Title: Sus scrofa Beta-1,4-glucuronyltransferase 1 (B4GAT1)

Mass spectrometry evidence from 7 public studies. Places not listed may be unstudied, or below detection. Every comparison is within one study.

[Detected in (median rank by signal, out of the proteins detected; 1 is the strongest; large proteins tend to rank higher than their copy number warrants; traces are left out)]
cerebrospinal fluid [no. 96 of 740 (1 study)]
blood plasma [no. 340 of 1000 (1 study)]
granulosa cells [no. 1100 of 3100 (1 study)]
caudate nucleus [no. 2600 of 5100 (1 study)]
pancreas [no. 3500 of 6900 (1 study)]
anterior pituitary cells [no. 4100 of 6400 (1 study)]
liver [no. 3900 of 5600 (1 study)]
pancreatic ductal organoids [no. 5200 of 8300 (1 study)]